## GLYMA_17G019300 – Amine oxidase, Glycine max [I1MRA7]

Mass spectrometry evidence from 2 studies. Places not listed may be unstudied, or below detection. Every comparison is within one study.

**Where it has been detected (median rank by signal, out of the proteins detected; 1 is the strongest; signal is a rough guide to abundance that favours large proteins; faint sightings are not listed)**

root: rank 7 of 5500 (1 study)
radicle: rank 10 of 3100 (1 study)

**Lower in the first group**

50 mM CaCl2 vs water, in radicles of germinating soybean seeds: 1.9× (n=3)